== Felis catus GCDH (Glutaryl-CoA dehydrogenase, mitochondrial) [A0ABI8ARR6] ==

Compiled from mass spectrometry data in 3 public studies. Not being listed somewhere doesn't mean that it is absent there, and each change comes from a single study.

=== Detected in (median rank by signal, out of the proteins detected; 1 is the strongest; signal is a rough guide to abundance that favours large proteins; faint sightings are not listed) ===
  renal cortex: rank 250 of 2600 (1 study)
  renal medulla: rank 260 of 2400 (1 study)
  skeletal muscle: rank 950 of 2100 (1 study)
  oocytes: rank 1500 of 3200 (1 study)